Title: Rattus norvegicus Gckr, Glucokinase regulatory protein

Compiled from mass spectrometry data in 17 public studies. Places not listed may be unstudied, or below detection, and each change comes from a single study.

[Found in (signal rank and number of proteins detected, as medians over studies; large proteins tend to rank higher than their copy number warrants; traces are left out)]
primary hepatocytes | no. 270 of 2200 (1 study)
liver | no. 520 of 3000 (14 studies, middle half 390 to 700)

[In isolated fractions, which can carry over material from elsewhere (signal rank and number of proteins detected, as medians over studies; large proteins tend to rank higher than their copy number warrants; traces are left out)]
liver, microsomes | no. 1200 of 5400 (1 study)

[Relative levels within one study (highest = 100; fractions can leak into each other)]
liver 100, lung 3

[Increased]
liver of rats | ZSF1 obese HFpEF vs WKY control | 1.5-fold (n=5)

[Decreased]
lungs of neonatal rats | bronchopulmonary dysplasia model with vehicle vs sham | quantified only in Sham (n=6)

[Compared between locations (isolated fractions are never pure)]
Rattus norvegicus | brain vs liver | quantified only in liver (n=3)
Rattus norvegicus | kidney vs liver | quantified only in liver (n=3)
Rattus norvegicus | testis vs liver | quantified only in liver (n=3)